# Caenorhabditis elegans NADH dehydrogenase [ubiquinone] iron-sulfur protein 3, mitochondrial (nuo-2) [Q86NC2]

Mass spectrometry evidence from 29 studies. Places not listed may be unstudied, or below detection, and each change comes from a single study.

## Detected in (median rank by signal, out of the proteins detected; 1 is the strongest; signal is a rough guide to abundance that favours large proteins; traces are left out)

larva: #430 of 3300 (1 study)
dauer larva: #430 of 3100 (1 study)
whole organism: #550 of 4100 (6 studies, 350 to 870)
whole body: #610 of 4700 (7 studies, 560 to 1200)
intestine: #420 of 2100 (1 study)
whole animal: #650 of 4300 (5 studies, 250 to 1200)
adult worm: #500 of 2100 (1 study)
young adult: #640 of 3000 (4 studies, 320 to 2100)
gonad: #610 of 2500 (1 study)
L4 larva: #740 of 1700 (1 study)
whole worm: #980 of 1400 (1 study)

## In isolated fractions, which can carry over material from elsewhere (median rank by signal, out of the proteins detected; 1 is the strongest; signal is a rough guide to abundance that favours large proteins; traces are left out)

whole animal, polysomes: #280 of 2900 (1 study)
whole animal, insoluble fraction: #640 of 3900 (1 study)
whole-animal lysate, insoluble fraction: #760 of 2700 (1 study)

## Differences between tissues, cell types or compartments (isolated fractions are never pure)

gonad vs intestine, single-worm tissue — Caenorhabditis elegans — 2x lower (n=6)
gonad vs intestine, tissue pooled from five worms — Caenorhabditis elegans — 3.1x lower (n=4)
gonad vs intestine — Caenorhabditis elegans — 2.3x lower (n=3)